**Oryza sativa LOC_Os11g01600, Macrophage migration inhibitory factor family protein, expressed**

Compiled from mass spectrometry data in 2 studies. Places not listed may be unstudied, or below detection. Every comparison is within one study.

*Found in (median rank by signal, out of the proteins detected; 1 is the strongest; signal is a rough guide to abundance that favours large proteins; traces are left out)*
- shoot: rank 1200 of 4300 (1 study)
- leaf (Oryza sativa with Magnaporthe oryzae): rank 920 of 2300 (1 study)
- shoot (Oryza sativa with Rhizoctonia solani): rank 1300 of 4300 (1 study)